**DHX15 (RNA helicase) in Oryctolagus cuniculus**

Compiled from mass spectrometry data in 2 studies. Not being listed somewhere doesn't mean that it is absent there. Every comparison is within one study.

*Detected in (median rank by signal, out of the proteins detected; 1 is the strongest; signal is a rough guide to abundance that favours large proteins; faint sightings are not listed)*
- liver (Oryctolagus cuniculus with Rabbit haemorrhagic disease virus): no. 360 of 1200 (1 study)
- liver: no. 400 of 1100 (1 study)
- heart left ventricle: no. 2000 of 4300 (1 study)